Lipe – Hormone-sensitive lipase in Rattus norvegicus [P15304]

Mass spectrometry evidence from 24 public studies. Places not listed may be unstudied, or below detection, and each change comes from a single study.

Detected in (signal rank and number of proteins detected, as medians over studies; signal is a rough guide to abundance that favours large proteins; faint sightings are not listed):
spermatids — no. 1100 of 4200 (1 study)
spermatocytes — no. 1400 of 4300 (1 study)
right ventricle — no. 1600 of 5300 (1 study)
heart ventricle — no. 1100 of 2100 (1 study)
left atrium — no. 1800 of 5600 (1 study)
left ventricle — no. 1800 of 5400 (1 study)
right atrium — no. 1900 of 5700 (1 study)
testis — no. 1400 of 2900 (3 studies, 1200 to 2100)
lung — no. 2600 of 7600 (2 studies, 2400 to 2800)
heart — no. 2100 of 4500 (6 studies, 1400 to 2800)
skeletal muscle — no. 1900 of 3400 (1 study)
heart left ventricle — no. 1900 of 3400 (1 study)
spinal cord — no. 2400 of 4900 (3 studies, 1400 to 2500)
Sertoli cells — no. 3000 of 4400 (1 study)
trigeminal ganglion — no. 3300 of 4800 (1 study)
brain — no. 4200 of 6100 (2 studies, 2600 to 5700)
hippocampus — no. 5000 of 8500 (2 studies)
INS-1E cells — no. 5700 of 10000 (1 study)

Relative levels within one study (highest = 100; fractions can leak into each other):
testis 100, skeletal muscle 98, lung 59, kidney 15
fractions of INS-1E cells: cytoplasm 100, whole 42, membranes 17

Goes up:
primary cells from DMBA-induced mammary tumours of female Wistar rats, expanded in culture | 3D spheroid culture vs 2D monolayer culture | 2.2-fold (n=5)

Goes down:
ventricular heart tissue of 3-week-old rats | Rbm20 knockout vs wild type | 2.3-fold (n=8)

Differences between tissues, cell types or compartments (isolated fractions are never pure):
Rattus norvegicus INS-1E cells | cytoplasm vs total lysate | 1.9-fold higher (n=3)
Rattus norvegicus INS-1E cells | membrane fraction vs total lysate | 2.9-fold lower (n=3)
Rattus norvegicus | leg muscle vs kidney | 7.1-fold higher (n=4)
Rattus norvegicus | testis vs kidney | 6.8-fold higher (n=4)